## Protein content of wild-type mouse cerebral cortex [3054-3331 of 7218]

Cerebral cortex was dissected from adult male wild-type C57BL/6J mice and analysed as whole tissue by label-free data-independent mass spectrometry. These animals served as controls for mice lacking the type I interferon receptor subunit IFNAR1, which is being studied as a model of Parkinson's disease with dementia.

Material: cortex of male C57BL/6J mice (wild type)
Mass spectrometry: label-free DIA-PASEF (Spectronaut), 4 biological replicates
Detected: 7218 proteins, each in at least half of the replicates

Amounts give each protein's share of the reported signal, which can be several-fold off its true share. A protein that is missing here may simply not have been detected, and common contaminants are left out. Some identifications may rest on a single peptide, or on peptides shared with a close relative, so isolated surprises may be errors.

gene	protein	share (ppm)	seen in
Gal	Galanin peptides	35	4/4
Slc35b4	Nucleotide sugar transporter SLC35B4	35	4/4
Ttc8	Tetratricopeptide repeat protein 8	35	4/4
Chat	Isoform of Q03059, Choline O-acetyltransferase	35	4/4
Txnrd2	Thioredoxin reductase 2, mitochondrial	35	4/4
Smim12	Small integral membrane protein 12	35	4/4
Abcf1	ATP-binding cassette sub-family F member 1	35	4/4
Ag2	Uncharacterized protein C11orf96 homolog	35	4/4
Rdh5	Retinol dehydrogenase 5	35	4/4
Lama5	Laminin subunit alpha-5	35	4/4
Snx15	Sorting nexin-15	35	4/4
Sema4d	Semaphorin-4D	35	4/4
Rasgrp2	RAS guanyl-releasing protein 2	35	4/4
Tmem63b	Mechanosensitive cation channel TMEM63B	35	4/4
Mrpl47	Large ribosomal subunit protein uL29m	35	4/4
Dtx3	Probable E3 ubiquitin-protein ligase DTX3	35	4/4
Usp45	Ubiquitin carboxyl-terminal hydrolase 45	35	4/4
Ece1	Endothelin-converting enzyme 1	35	4/4
Itpk1	Inositol-tetrakisphosphate 1-kinase	35	4/4
Bcap29	B-cell receptor-associated protein 29	35	4/4
Taco1	Translational activator of cytochrome c oxidase 1	35	4/4
Scn1a	Sodium channel protein type 1 subunit alpha	35	4/4
Pon2	Serum paraoxonase/arylesterase 2	35	4/4
Chchd10	Coiled-coil-helix-coiled-coil-helix domain-containing 10	35	4/4
Efnb3	Ephrin-B3	35	4/4
Rbm14	RNA-binding protein 14	35	4/4
Ppp1r14a	Protein phosphatase 1 regulatory subunit 14A	35	4/4
Lysmd2	Isoform of Q9D7V2, LysM and putative peptidoglycan-binding domain-containing protein 2	35	4/4
Akap7	A-kinase anchor protein 7 isoform gamma	35	4/4
Cep170	Centrosomal protein of 170 kDa	35	4/4
Rbp1	Retinol-binding protein 1	35	4/4
Washc2	WASH complex subunit 2	35	4/4
Eprs1	Bifunctional glutamate/proline--tRNA ligase	35	4/4
Prrc2c	Protein PRRC2C	35	4/4
Gstt1	Glutathione S-transferase theta-1	35	4/4
Rab9a	Ras-related protein Rab-9A	35	4/4
Fam50a	Protein FAM50A	35	4/4
Dhodh	Dihydroorotate dehydrogenase (quinone), mitochondrial	35	4/4
Atp2c1	Calcium-transporting ATPase type 2C member 1	35	4/4
Aamdc	Mth938 domain-containing protein	35	4/4
Acad12	Acyl-Coenzyme A dehydrogenase family, member 12	35	4/4
Kalrn	Kalirin	35	4/4
Pdzd11	PDZ domain-containing protein 11	35	4/4
Nucb1	Nucleobindin-1	35	4/4
Zbtb8os	Protein archease	35	4/4
Clic1	Chloride intracellular channel protein 1	35	4/4
Tulp3	Tubby-related protein 3	35	4/4
Ccdc92	Coiled-coil domain-containing protein 92	35	4/4
Kcnc4	Voltage-gated potassium channel KCNC4	34	4/4
Rbm8a2	RNA-binding protein 8A	34	4/4
Vps50	Syndetin	34	4/4
Smim8	Small integral membrane protein 8	34	4/4
Mapk8	Mitogen-activated protein kinase 8	34	3/4
Nhlrc2	NHL repeat-containing protein 2	34	4/4
Cox20	Cytochrome c oxidase assembly protein COX20, mitochondrial	34	4/4
Arl15	ADP-ribosylation factor-like protein 15	34	4/4
Cdc42bpa	Isoform of Q3UU96, Non-specific serine/threonine protein kinase	34	4/4
Flii	Protein flightless-1 homolog	34	4/4
Rab31	Ras-related protein Rab-31	34	4/4
Nap1l5	Nucleosome assembly protein 1-like 5	34	4/4
Actl6a	Actin-like protein 6A	34	4/4
Acp2	Lysosomal acid phosphatase	34	4/4
Synrg	Synergin gamma	34	4/4
Gprin3	G protein-regulated inducer of neurite outgrowth 3	34	4/4
Snap23	Synaptosomal-associated protein 23	34	4/4
Rcn1	Reticulocalbin-1	34	4/4
Nars2	Asparaginyl-tRNA synthetase	34	4/4
Parl	Presenilin-associated rhomboid-like protein, mitochondrial	34	3/4
Aldh3b1	Aldehyde dehydrogenase family 3 member B1	34	4/4
Larp6	La-related protein 6	34	4/4
Trip13	Pachytene checkpoint protein 2 homolog	34	2/4
Stx16	Syntaxin-16	34	4/4
Rab11fip5	Isoform of Q8R361, Rab11 family-interacting protein 5	34	4/4
Tmem201	Transmembrane protein 201	34	4/4
Gpaa1	GPI-anchor transamidase component GPAA1	34	4/4
Gga3	ADP-ribosylation factor-binding protein GGA3	34	4/4
Hdhd5	Haloacid dehalogenase-like hydrolase domain-containing 5	34	4/4
Acbd3	Golgi resident protein GCP60	34	4/4
Arhgap26	Rho GTPase-activating protein 26	34	4/4
Grm1	Metabotropic glutamate receptor 1	34	4/4
Ntng1	Netrin-G1	34	4/4
Gemin5	Gem-associated protein 5	34	4/4
Grk3	G protein-coupled receptor kinase 3	34	4/4
Crocc2	Ciliary rootlet coiled-coil protein 2	34	4/4
Fam219a	Isoform of Q9D772, 2310028H24Rik protein	34	4/4
Comtd1	Catechol O-methyltransferase domain-containing protein 1	34	4/4
Pcbd2	Isoform of Q9CZL5, Pterin-4-alpha-carbinolamine dehydratase 2	34	4/4
Ube2q1	Ubiquitin-conjugating enzyme E2 Q1	34	4/4
Fxr2	Isoform of Q9WVR4, Fragile X mental retardation syndrome-related protein 2	34	4/4
Sf3b5	Splicing factor 3B subunit 5	34	4/4
Ndufaf4	NADH dehydrogenase [ubiquinone] 1 alpha subcomplex assembly factor 4	34	4/4
Nt5c2	Cytosolic purine 5'-nucleotidase	34	4/4
Gfra2	GDNF family receptor alpha-2	34	4/4
Serp2	Stress-associated endoplasmic reticulum protein 2	34	4/4
Tsnax	Translin-associated protein X	34	4/4
Rnf14	E3 ubiquitin-protein ligase RNF14	34	4/4
Cacng2	Voltage-dependent calcium channel gamma-2 subunit	34	4/4
Rangap1	Ran GTPase-activating protein 1	34	4/4
Cpox	Oxygen-dependent coproporphyrinogen-III oxidase, mitochondrial	34	4/4
Kctd17	MCG13350, isoform CRA_b	34	4/4
Ddx42	ATP-dependent RNA helicase DDX42	34	4/4
Tnfaip8	Tumor necrosis factor alpha-induced protein 8	34	4/4
Bcl2l1	Bcl-2-like protein 1	34	4/4
Srp19	Isoform of Q9D7A6, Signal recognition particle 19 kDa protein	34	4/4
Xlr5c	Isoform of Q9JJR2, X-linked lymphocyte-regulated protein 5C	34	3/4
Cnot11	CCR4-NOT transcription complex subunit 11	34	4/4
Hdac11	Histone deacetylase 11	34	4/4
Usp46	Ubiquitin carboxyl-terminal hydrolase 46	34	4/4
Rcbtb1	Isoform of Q6NXM2, RCC1 and BTB domain-containing protein 1	34	3/4
Copz1	Coatomer subunit zeta-1	34	4/4
Cmtr1	Cap-specific mRNA (nucleoside-2'-O-)-methyltransferase 1	34	4/4
Pip4p1	Type 1 phosphatidylinositol 4,5-bisphosphate 4-phosphatase	34	4/4
Mcrip1	Mapk-regulated corepressor-interacting protein 1	34	4/4
Borcs8	BLOC-1-related complex subunit 8	34	4/4
Slc16a1	Monocarboxylate transporter 1	34	4/4
Tmub1	Transmembrane and ubiquitin-like domain-containing protein 1	34	4/4
Ehbp1	EH domain-binding protein 1	34	4/4
Man1a2	Mannosyl-oligosaccharide 1,2-alpha-mannosidase IB	34	4/4
Anln	Anillin	34	4/4
Micu1	Calcium uptake protein 1, mitochondrial	34	4/4
Sh3gl3	Isoform of Q62421, Endophilin-A3	34	4/4
Tra2a	Transformer-2 protein homolog alpha	34	4/4
Kcnab3	Isoform of P97382, Potassium voltage-gated channel, shaker-related subfamily, beta member 3	34	4/4
Pcdh9	Isoform of F8VPK8, Protocadherin 9	34	4/4
Cbx5	Chromobox protein homolog 5	34	4/4
Ptpre	Receptor-type tyrosine-protein phosphatase epsilon	34	4/4
Ccdc177	Coiled-coil domain-containing protein 177	34	4/4
Ghitm	Growth hormone-inducible transmembrane protein	34	4/4
Ubap2l	Ubiquitin-associated protein 2-like	34	4/4
Lipe	Hormone-sensitive lipase	34	4/4
Gmppb	Mannose-1-phosphate guanylyltransferase catalytic subunit beta	34	4/4
Tmem11	Transmembrane protein 11, mitochondrial	34	4/4
Xkr4	XK-related protein 4	33	4/4
Tcaf1	TRPM8 channel-associated factor 1	33	4/4
Herc4	Probable E3 ubiquitin-protein ligase HERC4	33	4/4
Npc2	NPC intracellular cholesterol transporter 2	33	4/4
Phactr2	Isoform of B1AVP0, Phosphatase and actin regulator	33	4/4
Pts	6-pyruvoyl tetrahydrobiopterin synthase	33	4/4
Akap10	A-kinase anchor protein 10, mitochondrial	33	4/4
Stoml2	Stomatin-like protein 2, mitochondrial	33	4/4
Scaf8	SR-related and CTD-associated factor 8	33	4/4
Lmf1	Lipase maturation factor 1	33	4/4
Naa50	N-alpha-acetyltransferase 50	33	4/4
Mpp1	55 kDa erythrocyte membrane protein	33	4/4
Oxnad1	Oxidoreductase NAD-binding domain-containing protein 1	33	4/4
Epha4	Ephrin type-A receptor 4	33	4/4
Ndufaf7	Protein arginine methyltransferase NDUFAF7, mitochondrial	33	4/4
Ncoa5	Nuclear receptor coactivator 5	33	4/4
Rab13	Ras-related protein Rab-13	33	4/4
Chid1	Chitinase domain-containing protein 1	33	4/4
Csmd2	CUB and Sushi multiple domains 2	33	4/4
Ndel1	Nuclear distribution protein nudE-like 1	33	4/4
Mydgf	Myeloid-derived growth factor	33	4/4
Th	Tyrosine 3-monooxygenase	33	4/4
Rimbp2	RIMS-binding protein 2	33	4/4
Wipi2	WD repeat domain phosphoinositide-interacting protein 2	33	4/4
Sipa1l2	Signal-induced proliferation-associated 1-like protein 2	33	4/4
Cx3cl1	Fractalkine	33	4/4
Prkcz	Protein kinase C zeta type	33	4/4
Tusc3	Dolichyl-diphosphooligosaccharide--protein glycosyltransferase subunit TUSC3	33	4/4
Chgb	Secretogranin-1	33	4/4
Slc4a7	Isoform of Q8BTY2, Anion exchange protein	33	4/4
Txndc5	Thioredoxin domain-containing protein 5	33	4/4
Vps16	Isoform of Q920Q4, Vacuolar protein sorting-associated protein 16 homolog	33	4/4
Ik	Protein Red	33	4/4
Rcc2	Protein RCC2	33	4/4
Mrpl44	Large ribosomal subunit protein mL44	33	4/4
Exoc6b	Exocyst complex component 6B	33	4/4
Arfgef3	Brefeldin A-inhibited guanine nucleotide-exchange protein 3	33	4/4
Nup62	Nuclear pore glycoprotein p62	33	4/4
Spryd4	SPRY domain-containing protein 4	33	4/4
Rab8b	Ras-related protein Rab-8B	33	4/4
Mical3	[F-actin]-monooxygenase MICAL3	33	4/4
Arhgap21	Rho GTPase-activating protein 21	33	4/4
Slc25a44	Isoform of Q8BGF9, RIKEN cDNA B430110G05, isoform CRA_c	33	4/4
Edem3	ER degradation-enhancing alpha-mannosidase-like protein 3	33	4/4
Slc30a9	Proton-coupled zinc antiporter SLC30A9, mitochondrial	33	4/4
Ca10	Carbonic anhydrase-related protein 10	33	4/4
Rabggta	Geranylgeranyl transferase type-2 subunit alpha	33	4/4
Rbbp7	Histone-binding protein RBBP7	33	4/4
Vps36	Vacuolar protein-sorting-associated protein 36	33	4/4
Smpd1	Sphingomyelin phosphodiesterase	33	4/4
Top1	DNA topoisomerase 1	33	4/4
Ipo9	Importin-9	33	4/4
Kcnt1	Potassium channel subfamily T member 1	33	4/4
Evi5l	Ecotropic viral integration site 5-like	33	4/4
Kctd8	BTB/POZ domain-containing protein KCTD8	33	4/4
Ralgapb	Ral GTPase-activating protein subunit beta	33	4/4
Lnpep	Leucyl-cystinyl aminopeptidase	33	4/4
Tmem126b	Complex I assembly factor TMEM126B, mitochondrial	33	4/4
Usp31	Ubiquitin-specific peptidase 31	33	4/4
Kmt2a	Histone-lysine N-methyltransferase 2A	33	2/4
Dennd10	DENN domain-containing protein 10	33	4/4
Eif2b5	Translation initiation factor eIF2B subunit epsilon	33	4/4
Man2c1	Alpha-mannosidase 2C1	33	4/4
Pik3r1	Phosphatidylinositol 3-kinase regulatory subunit alpha	33	4/4
Slc7a10	Asc-type amino acid transporter 1	33	4/4
2900026A02Rik	Isoform of Q8BRV5, RIKEN cDNA 2900026A02 gene	33	4/4
Eef1e1	Eukaryotic translation elongation factor 1 epsilon-1	33	4/4
Lrrtm1	Leucine-rich repeat transmembrane neuronal protein 1	33	4/4
Slc44a2	Isoform of Q8BY89, Choline transporter-like protein 2	33	4/4
Atp9b	Probable phospholipid-transporting ATPase IIB	33	4/4
Becn1	Beclin-1	33	4/4
Lamtor1	Ragulator complex protein LAMTOR1	33	4/4
Nomo1	BOS complex subunit NOMO1	33	4/4
Rragc	Ras-related GTP-binding protein C	33	4/4
Hectd3	E3 ubiquitin-protein ligase HECTD3	33	4/4
Drg1	Developmentally-regulated GTP-binding protein 1	33	4/4
Hexa	Beta-hexosaminidase subunit alpha	33	4/4
Ylpm1	Isoform of Q9R0I7, YLP motif-containing protein 1	33	4/4
Necab1	N-terminal EF-hand calcium-binding protein 1	33	4/4
Naa10	Isoform of Q9QY36, N-acetyltransferase ARD1 homolog (S. cerevisiae), isoform CRA_b	33	4/4
Tspan3	Tetraspanin-3	32	4/4
Custos	Protein CUSTOS	32	4/4
Ephx1	Epoxide hydrolase 1	32	4/4
Sae1	SUMO-activating enzyme subunit 1	32	4/4
Pitpnb	Phosphatidylinositol transfer protein beta isoform	32	4/4
Ndufaf3	NADH dehydrogenase [ubiquinone] 1 alpha subcomplex assembly factor 3	32	4/4
Ube2h	Ubiquitin-conjugating enzyme E2 H	32	4/4
Mgat2	Alpha-1,6-mannosyl-glycoprotein 2-beta-N-acetylglucosaminyltransferase	32	3/4
Adi1	Acireductone dioxygenase	32	4/4
Aftph	Aftiphilin	32	4/4
Mul1	Mitochondrial ubiquitin ligase activator of NFKB 1	32	4/4
Vipas39	Spermatogenesis-defective protein 39 homolog	32	4/4
Gpsm1	G-protein-signaling modulator 1	32	4/4
Eif2s2	Eukaryotic translation initiation factor 2 subunit 2	32	4/4
Ubfd1	Ubiquitin domain-containing protein UBFD1	32	4/4
Letmd1	LETM1 domain-containing protein 1	32	4/4
Elmo1	Engulfment and cell motility protein 1	32	4/4
Cisd2	CDGSH iron-sulfur domain-containing protein 2	32	4/4
Sec63	Translocation protein SEC63 homolog	32	4/4
Cnpy3	Protein canopy homolog 3	32	4/4
Mzt2	Mitotic-spindle organizing protein 2	32	4/4
Dnajb11	DnaJ homolog subfamily B member 11	32	4/4
Tpgs1	Tubulin polyglutamylase complex subunit 1	32	4/4
Elfn1	Protein ELFN1	32	4/4
Q5EBG8	Uncharacterized protein C1orf50 homolog	32	4/4
Ankfy1	Rabankyrin-5	32	4/4
Epb41	Protein 4.1	32	4/4
Gucy1a1	Guanylate cyclase soluble subunit alpha-1	32	4/4
Vgf	Neurosecretory protein VGF	32	4/4
Gpc4	Glypican-4	32	4/4
Ppih	Peptidyl-prolyl cis-trans isomerase H	32	4/4
Ap3m1	AP-3 complex subunit mu-1	32	4/4
Svop	Synaptic vesicle 2-related protein	32	4/4
Cdip1	Cell death-inducing p53-target protein 1	32	4/4
Shmt2	Serine hydroxymethyltransferase, mitochondrial	32	4/4
Ak2	Adenylate kinase 2, mitochondrial	32	4/4
Pkig	Isoform of O70139, cAMP-dependent protein kinase inhibitor gamma	32	4/4
Hsd11b1	11-beta-hydroxysteroid dehydrogenase 1	32	4/4
Map7	Ensconsin	32	4/4
Paat	ATPase PAAT	32	4/4
Them4	Acyl-coenzyme A thioesterase THEM4	32	4/4
Hikeshi	Protein Hikeshi	32	4/4
Osbpl2	Oxysterol-binding protein-related protein 2	32	4/4
Selenot	Thioredoxin reductase-like selenoprotein T	32	4/4
Aamp	Angio-associated migratory protein	32	4/4
Mrrf	Ribosome-recycling factor, mitochondrial	32	4/4
Angel2	Protein angel homolog 2	32	4/4
Pnpla8	Calcium-independent phospholipase A2-gamma	32	4/4
Rragd	Ras-related GTP-binding protein D	32	4/4
Dynll2	Dynein light chain 2, cytoplasmic	32	4/4
Tacc1	Isoform of Q6Y685, Transforming acidic coiled-coil-containing protein 1	32	4/4
Fdps	Farnesyl pyrophosphate synthase	32	4/4
Chd3	Chromodomain helicase DNA-binding protein 3	32	4/4
Nup205	Nucleoporin 205	32	4/4
Cd34	Hematopoietic progenitor cell antigen CD34	32	4/4
Raf1	RAF proto-oncogene serine/threonine-protein kinase	32	4/4
Pcdh8	Protocadherin-8	32	3/4
S1pr1	Sphingosine 1-phosphate receptor 1	32	4/4
Akap12	A-kinase anchor protein 12	32	4/4
Gpr26	G-protein coupled receptor 26	32	4/4
Dip2a	Isoform of Q8BWT5, Disco-interacting protein 2 homolog A	32	4/4
Sec62	Translocation protein SEC62	32	4/4
Ccdc124	Coiled-coil domain-containing protein 124	32	4/4
Sgsh	Heparan N-sulfatase	32	4/4
Nop10	H/ACA ribonucleoprotein complex subunit 3	32	4/4
Sepsecs	O-phosphoseryl-tRNA(Sec) selenium transferase	32	4/4